Glycine max LOC100792085 (PABS domain-containing protein) [C6TD35]

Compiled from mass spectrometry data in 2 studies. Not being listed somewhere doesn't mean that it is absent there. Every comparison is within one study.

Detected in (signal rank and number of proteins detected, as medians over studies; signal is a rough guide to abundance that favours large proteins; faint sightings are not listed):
- leaf  rank 2700 of 7200 (1 study)
- root  rank 3400 of 5500 (1 study)

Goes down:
- flooding (2 days) vs non-flooded, in wild type — roots including hypocotyl of 4-day-old soybean seedlings, cultivar Enrei — 2.7× (n=3)
- flooding (2 days) vs non-flooded, in mutant line — roots including hypocotyl of 4-day-old soybean seedlings, flooding-tolerant mutant line — 3× (n=3)